# Phosphoproteome of bFGF-stimulated human D425 medulloblastoma cells treated with Prostetin versus DMSO [1-160 of 320]

Serum-starved D425 medulloblastoma cells were pretreated for an hour with 250 nM Prostetin or with the solvent DMSO, then stimulated for five minutes with basic fibroblast growth factor. Phosphopeptides were enriched on Fe-NTA beads. Prostetin inhibits MAP4K4, a Ste20-family kinase that regulates cell motility and invasion, and may also act on closely related kinases.

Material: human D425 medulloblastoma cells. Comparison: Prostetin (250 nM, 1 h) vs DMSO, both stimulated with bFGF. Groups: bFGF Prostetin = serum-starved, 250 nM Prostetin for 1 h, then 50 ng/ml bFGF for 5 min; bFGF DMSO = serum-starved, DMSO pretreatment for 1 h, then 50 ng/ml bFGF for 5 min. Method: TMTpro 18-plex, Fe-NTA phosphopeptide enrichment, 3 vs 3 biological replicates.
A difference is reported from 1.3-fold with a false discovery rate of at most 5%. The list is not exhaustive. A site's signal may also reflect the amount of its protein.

Of 16328 phosphorylation sites tested, 65 were higher and 255 lower in “bFGF Prostetin” than in “bFGF DMSO”.

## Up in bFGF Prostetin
• ZNF507 S195 – Zinc finger protein 507 [Q8TCN5] — 10x, 3/3 agree
• WNK1 S2032 – Serine/threonine-protein kinase WNK1 [Q9H4A3] — 5x, 3/3 agree
• RAB11A S182 – Ras-related protein Rab-11A [P62491] — 4.4x, 3/3 agree
• TJP1 S144 – Tight junction protein 1 [Q07157] — 4x, 3/3 agree
• CROCC S494 – Rootletin [Q5TZA2] — 3.3x, 3/3 agree
• EYA1 S314 – Protein phosphatase EYA1 [Q99502] — 2.9x, 3/3 agree
• MKRN2 S365 – E3 ubiquitin-protein ligase makorin-2 [Q9H000] — 2.8x, 3/3 agree
• IRF2BPL S337 – Probable E3 ubiquitin-protein ligase IRF2BPL [Q9H1B7] — 2.5x, 3/3 agree
• PRKCE S368 – Protein kinase C epsilon type [Q02156] — 2.3x, 3/3 agree
• MAP4K5 T168 – Mitogen-activated protein kinase kinase kinase kinase 5 [Q9Y4K4] — 2.3x, 3/3 agree
• PRRC2C S867 – Protein PRRC2C [Q9Y520] — 2.2x, 3/3 agree
• DYNC2I1 T75 – Cytoplasmic dynein 2 intermediate chain 1 [Q8WVS4] — 2.1x, 3/3 agree
• DIDO1 S1974 – Death-inducer obliterator 1 [Q9BTC0] — 1.9x, 3/3 agree
• CREBZF S50 – CREB/ATF bZIP transcription factor [Q9NS37] — 1.9x, 3/3 agree
• MYO5A S600 – Unconventional myosin-Va [Q9Y4I1] — 1.9x, 3/3 agree
• PRRG1 S158 – Transmembrane gamma-carboxyglutamic acid protein 1 [O14668] — 1.9x, 3/3 agree
• KDM6A S829 – Lysine-specific demethylase 6A [O15550] — 1.9x, 3/3 agree
• MAP4K4 S550 – Mitogen-activated protein kinase kinase kinase kinase 4 [O95819] — 1.8x, 3/3 agree
• ZNF408 S346 – Zinc finger protein 408 [Q9H9D4] — 1.7x, 3/3 agree
• DTD1 S179 – D-aminoacyl-tRNA deacylase 1 [Q8TEA8] — 1.7x, 3/3 agree
• ATF7 T326 – Cyclic AMP-dependent transcription factor ATF-7 [P17544] — 1.7x, 3/3 agree
• PARD3 S973 – Partitioning defective 3 homolog [Q8TEW0] — 1.7x, 3/3 agree
• RPS6 S236 – Small ribosomal subunit protein eS6 [P62753] — 1.6x, 3/3 agree
• DNTTIP2 S245 – Deoxynucleotidyltransferase terminal-interacting protein 2 [Q5QJE6] — 1.6x, 3/3 agree
• RPS6 S247 – Small ribosomal subunit protein eS6 [P62753] — 1.6x, 3/3 agree
• SLF2 T41 – SMC5-SMC6 complex localization factor protein 2 [Q8IX21] — 1.6x, 3/3 agree
• GKAP1 S360 – G kinase-anchoring protein 1 [Q5VSY0] — 1.6x, 3/3 agree
• PDZD2 S1919 – PDZ domain-containing protein 2 [O15018] — 1.6x, 3/3 agree
• MLLT1 S209 – Protein ENL [Q03111] — 1.5x, 3/3 agree
• TECPR2 S408 – Tectonin beta-propeller repeat-containing protein 2 [O15040] — 1.5x, 3/3 agree
• OFD1 S686 – Centriole and centriolar satellite protein OFD1 [O75665] — 1.5x, 3/3 agree
• DOCK9 S32 – Dedicator of cytokinesis protein 9 [Q9BZ29] — 1.5x, 3/3 agree
• MAP3K1 S252 – Mitogen-activated protein kinase kinase kinase 1 [Q13233] — 1.5x, 3/3 agree
• ABI1 T196 – Abl interactor 1 [Q8IZP0] — 1.4x, 3/3 agree
• WIPF2 S385 – WAS/WASL-interacting protein family member 2 [Q8TF74] — 1.4x, 3/3 agree
• POLR3C S205 – DNA-directed RNA polymerase III subunit RPC3 [Q9BUI4] — 1.4x, 3/3 agree
• MAP3K1 S21 – Mitogen-activated protein kinase kinase kinase 1 [Q13233] — 1.4x, 3/3 agree
• EDC3 S140 – Enhancer of mRNA-decapping protein 3 [Q96F86] — 1.4x, 3/3 agree
• WWC2 S985 – Protein WWC2 [Q6AWC2] — 1.4x, 3/3 agree
• SYNRG S1075 – Synergin gamma [Q9UMZ2] — 1.4x, 3/3 agree
• MAP3K1 S266 – Mitogen-activated protein kinase kinase kinase 1 [Q13233] — 1.4x, 3/3 agree
• TMUB1 T71 – Transmembrane and ubiquitin-like domain-containing protein 1 [Q9BVT8] — 1.4x, 3/3 agree
• PRKD2 S225 – Serine/threonine-protein kinase D2 [Q9BZL6] — 1.4x, 3/3 agree
• RPS6 S240 – Small ribosomal subunit protein eS6 [P62753] — 1.4x, 3/3 agree
• HERC1 S1406 – Probable E3 ubiquitin-protein ligase HERC1 [Q15751] — 1.4x, 3/3 agree
• RPS6 S244 – Small ribosomal subunit protein eS6 [P62753] — 1.4x, 3/3 agree
• ACIN1 S240 – Apoptotic chromatin condensation inducer in the nucleus [Q9UKV3] — 1.4x, 3/3 agree
• TNRC6A T1470 – Trinucleotide repeat-containing gene 6A protein [Q8NDV7] — 1.4x, 3/3 agree
• PXN S258 – Paxillin [P49023] — 1.4x, 3/3 agree
• ZNF507 S487 – Zinc finger protein 507 [Q8TCN5] — 1.4x, 3/3 agree
• ARHGAP28 T140 – Rho GTPase-activating protein 28 [Q9P2N2] — 1.4x, 3/3 agree
• HDGFL2 S454 – Hepatoma-derived growth factor-related protein 2 [Q7Z4V5] — 1.3x, 3/3 agree
• NSD3 S585 – Histone-lysine N-methyltransferase NSD3 [Q9BZ95] — 1.3x, 3/3 agree
• TASOR2 S219 – Protein TASOR 2 [Q5VWN6] — 1.3x, 3/3 agree
• RPS6KB1 S427 – Ribosomal protein S6 kinase beta-1 [P23443] — 1.3x, 3/3 agree
• MINK1 S535 – Misshapen-like kinase 1 [Q8N4C8] — 1.3x, 3/3 agree
• APC S1465 – Adenomatous polyposis coli protein [P25054] — 1.3x, 3/3 agree
• HECW2 S1042 – E3 ubiquitin-protein ligase HECW2 [Q9P2P5] — 1.3x, 3/3 agree
• DNMBP S1258 – Dynamin-binding protein [Q6XZF7] — 1.3x, 3/3 agree
• RASSF8 S105 – Ras association domain-containing protein 8 [Q8NHQ8] — 1.3x, 3/3 agree
• TJP1 S168 – Tight junction protein 1 [Q07157] — 1.3x, 3/3 agree
• TJP3 S112 – Tight junction protein ZO-3 [O95049] — 1.3x, 3/3 agree
• VIM S73 – Vimentin [P08670] — 1.3x, 3/3 agree
• PNN S692 – Pinin [Q9H307] — 1.3x, 3/3 agree
• EIF4B S442 – Eukaryotic translation initiation factor 4B [P23588] — 1.3x, 3/3 agree

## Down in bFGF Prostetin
• BLTP2 T1269 – Bridge-like lipid transfer protein family member 2 [Q14667] — 15x, 3/3 agree
• HASPIN S147 – Serine/threonine-protein kinase haspin [Q8TF76] — 8.7x, 3/3 agree
• SLC39A10 T540 – Zinc transporter ZIP10 [Q9ULF5] — 4.4x, 3/3 agree
• OTUD7B T547 – OTU domain-containing protein 7B [Q6GQQ9] — 4.3x, 3/3 agree
• RSBN1 S92 – Lysine-specific demethylase 9 [Q5VWQ0] — 4x, 3/3 agree
• SH3KBP1 T354 – SH3 domain-containing kinase-binding protein 1 [Q96B97] — 3.8x, 3/3 agree
• AFDN T566 – Afadin [P55196] — 3.7x, 3/3 agree
• TICRR S1045 – Treslin [Q7Z2Z1] — 3.7x, 3/3 agree
• FMNL2 T467 – Formin-like protein 2 [Q96PY5] — 3x, 3/3 agree
• TLN1 T144 – Talin-1 [Q9Y490] — 3x, 3/3 agree
• CTNNAL1 S538 – Alpha-catulin [Q9UBT7] — 3x, 3/3 agree
• EIF5 T153 – Eukaryotic translation initiation factor 5 [P55010] — 2.9x, 3/3 agree
• PLEKHA5 T868 – Pleckstrin homology domain-containing family A member 5 [Q9HAU0] — 2.8x, 3/3 agree
• CKAP5 T569 – Cytoskeleton-associated protein 5 [Q14008] — 2.8x, 3/3 agree
• CTNND1 T177 – Catenin delta-1 [O60716] — 2.7x, 3/3 agree
• PARVB T28 – Beta-parvin [Q9HBI1] — 2.6x, 3/3 agree
• FMNL2 T450 – Formin-like protein 2 [Q96PY5] — 2.6x, 3/3 agree
• CTNND1 T916 – Catenin delta-1 [O60716] — 2.5x, 3/3 agree
• DTD1 S197 – D-aminoacyl-tRNA deacylase 1 [Q8TEA8] — 2.4x, 3/3 agree
• KIF14 S272 – Kinesin-like protein KIF14 [Q15058] — 2.4x, 3/3 agree
• KIAA1217 T1760 – Sickle tail protein homolog [Q5T5P2] — 2.4x, 3/3 agree
• PPM1G S527 – Protein phosphatase 1G [O15355] — 2.4x, 3/3 agree
• FAM76B S227 – Protein FAM76B [Q5HYJ3] — 2.3x, 3/3 agree
• PHLDB2 T898 – Pleckstrin homology-like domain family B member 2 [Q86SQ0] — 2.2x, 3/3 agree
• HIP1R S1045 – Huntingtin-interacting protein 1-related protein [O75146] — 2.2x, 3/3 agree
• PPM1H S221 – Protein phosphatase 1H [Q9ULR3] — 2.1x, 3/3 agree
• CLASP1 S1091 – CLIP-associating protein 1 [Q7Z460] — 2.1x, 3/3 agree
• MCC S681 – Colorectal mutant cancer protein [P23508] — 2.1x, 3/3 agree
• CLASP2 S360 – CLIP-associating protein 2 [O75122] — 2.1x, 3/3 agree
• DENND1A T923 – DENN domain-containing protein 1A [Q8TEH3] — 2.1x, 3/3 agree
• GAB2 T385 – GRB2-associated-binding protein 2 [Q9UQC2] — 2.1x, 3/3 agree
• RICTOR T1332 – Rapamycin-insensitive companion of mTOR [Q6R327] — 2.1x, 3/3 agree
• NOTCH2 S2093 – Neurogenic locus notch homolog protein 2 [Q04721] — 2.1x, 3/3 agree
• SRXN1 T8 – Sulfiredoxin-1 [Q9BYN0] — 2x, 3/3 agree
• GAS2L1 T376 – GAS2-like protein 1 [Q99501] — 2x, 3/3 agree
• PLEKHA7 T472 – Pleckstrin homology domain-containing family A member 7 [Q6IQ23] — 2x, 3/3 agree
• CDKN2AIP S151 – CDKN2A-interacting protein [Q9NXV6] — 2x, 3/3 agree
• EXOC1 T445 – Exocyst complex component 1 [Q9NV70] — 2x, 3/3 agree
• NAV2 S1215 – Neuron navigator 2 [Q8IVL1] — 2x, 3/3 agree
• KLC2 S539 – Kinesin light chain 2 [Q9H0B6] — 2x, 3/3 agree
• KIAA1217 S1084 – Sickle tail protein homolog [Q5T5P2] — 2x, 3/3 agree
• ITSN1 S559 – Intersectin-1 [Q15811] — 2x, 3/3 agree
• KSR1 T425 – Kinase suppressor of Ras 1 [Q8IVT5] — 2x, 3/3 agree
• PLEKHA5 T438 – Pleckstrin homology domain-containing family A member 5 [Q9HAU0] — 2x, 3/3 agree
• SEPTIN7 T426 – Septin-7 [Q16181] — 1.9x, 3/3 agree
• KNSTRN T153 – Small kinetochore-associated protein [Q9Y448] — 1.9x, 3/3 agree
• BRD3 S542 – Bromodomain-containing protein 3 [Q15059] — 1.9x, 3/3 agree
• PFDN2 S14 – Prefoldin subunit 2 [Q9UHV9] — 1.9x, 3/3 agree
• PKP2 T118 – Plakophilin-2 [Q99959] — 1.9x, 3/3 agree
• CGN T34 – Cingulin [Q9P2M7] — 1.9x, 3/3 agree
• PAK2 T134 – Serine/threonine-protein kinase PAK 2 [Q13177] — 1.9x, 3/3 agree
• SOX5 S424 – Transcription factor SOX-5 [P35711] — 1.9x, 3/3 agree
• PXK S448 – PX domain-containing protein kinase-like protein [Q7Z7A4] — 1.9x, 3/3 agree
• BAIAP2 T340 – BAR/IMD domain-containing adapter protein 2 [Q9UQB8] — 1.9x, 3/3 agree
• TINF2 S330 – TERF1-interacting nuclear factor 2 [Q9BSI4] — 1.9x, 3/3 agree
• RPL19 S189 – Large ribosomal subunit protein eL19 [P84098] — 1.9x, 3/3 agree
• LPP S609 – Lipoma-preferred partner [Q93052] — 1.8x, 3/3 agree
• GPRIN3 S526 – G protein-regulated inducer of neurite outgrowth 3 [Q6ZVF9] — 1.8x, 3/3 agree
• NELFE S37 – Negative elongation factor E [P18615] — 1.8x, 3/3 agree
• TJP1 T589 – Tight junction protein 1 [Q07157] — 1.8x, 3/3 agree
• TANC1 S214 – Protein TANC1 [Q9C0D5] — 1.8x, 3/3 agree
• MPRIP S269 – Myosin phosphatase Rho-interacting protein [Q6WCQ1] — 1.8x, 3/3 agree
• ELMO1 S344 – Engulfment and cell motility protein 1 [Q92556] — 1.8x, 3/3 agree
• PARD3 S1223 – Partitioning defective 3 homolog [Q8TEW0] — 1.8x, 3/3 agree
• DOCK7 T142 – Dedicator of cytokinesis protein 7 [Q96N67] — 1.8x, 3/3 agree
• ZNF335 S1127 – Zinc finger protein 335 [Q9H4Z2] — 1.8x, 3/3 agree
• IQSEC1 T901 – IQ motif and SEC7 domain-containing protein 1 [Q6DN90] — 1.8x, 3/3 agree
• MCC S199 – Colorectal mutant cancer protein [P23508] — 1.8x, 3/3 agree
• MTCL1 S1514 – Microtubule cross-linking factor 1 [Q9Y4B5] — 1.8x, 3/3 agree
• PLEKHA5 S382 – Pleckstrin homology domain-containing family A member 5 [Q9HAU0] — 1.8x, 3/3 agree
• SF3B2 S883 – Splicing factor 3B subunit 2 [Q13435] — 1.8x, 3/3 agree
• NAV1 T942 – Neuron navigator 1 [Q8NEY1] — 1.8x, 3/3 agree
• ARHGEF25 S490 – Rho guanine nucleotide exchange factor 25 [Q86VW2] — 1.8x, 3/3 agree
• KLRG2 S195 – Killer cell lectin-like receptor subfamily G member 2 [A4D1S0] — 1.8x, 3/3 agree
• CCDC88C S1778 – Protein Daple [Q9P219] — 1.8x, 3/3 agree
• IRS1 S794 – Insulin receptor substrate 1 [P35568] — 1.8x, 3/3 agree
• PHPT1 S29 – 14 kDa phosphohistidine phosphatase [Q9NRX4] — 1.8x, 3/3 agree
• BTF3 T82 – Transcription factor BTF3 [P20290] — 1.8x, 3/3 agree
• COIL S271 – Coilin [P38432] — 1.8x, 3/3 agree
• NISCH S467 – Nischarin [Q9Y2I1] — 1.8x, 3/3 agree
• ANKRD12 S1143 – Ankyrin repeat domain-containing protein 12 [Q6UB98] — 1.7x, 3/3 agree
• PARD3 S201 – Partitioning defective 3 homolog [Q8TEW0] — 1.7x, 3/3 agree
• CTNND1 S230 – Catenin delta-1 [O60716] — 1.7x, 3/3 agree
• TBC1D9 S267 – TBC1 domain family member 9 [Q6ZT07] — 1.7x, 3/3 agree
• BAIAP2 T360 – BAR/IMD domain-containing adapter protein 2 [Q9UQB8] — 1.7x, 3/3 agree
• SSR3 S105 – Translocon-associated protein subunit gamma [Q9UNL2] — 1.7x, 3/3 agree
• YTHDF2 S394 – YTH domain-containing family protein 2 [Q9Y5A9] — 1.7x, 3/3 agree
• RADX S39 – RPA-related protein RADX [Q6NSI4] — 1.7x, 3/3 agree
• AMOTL1 S269 – Angiomotin-like protein 1 [Q8IY63] — 1.7x, 3/3 agree
• PARD3 S1312 – Partitioning defective 3 homolog [Q8TEW0] — 1.7x, 3/3 agree
• CTNND1 T59 – Catenin delta-1 [O60716] — 1.7x, 3/3 agree
• AMOTL2 S661 – Angiomotin-like protein 2 [Q9Y2J4] — 1.7x, 3/3 agree
• BOD1L1 S1017 – Biorientation of chromosomes in cell division protein 1-like 1 [Q8NFC6] — 1.7x, 3/3 agree
• EIF4G1 S704 – Eukaryotic translation initiation factor 4 gamma 1 [Q04637] — 1.7x, 3/3 agree
• DAAM1 T675 – Disheveled-associated activator of morphogenesis 1 [Q9Y4D1] — 1.6x, 3/3 agree

Many of the sites that fall belong to cell-junction and adhesion proteins, among them afadin, catenin delta-1 (two sites), talin-1, beta-parvin, LPP, PLEKHA5 and PLEKHA7, and most of them are threonines. This fits the known role of MAP4K4 in adhesion and migration. A few single sites move by unusually large factors for this method, such as BLTP2 T1269 and ZNF507 S195, and are best treated with caution.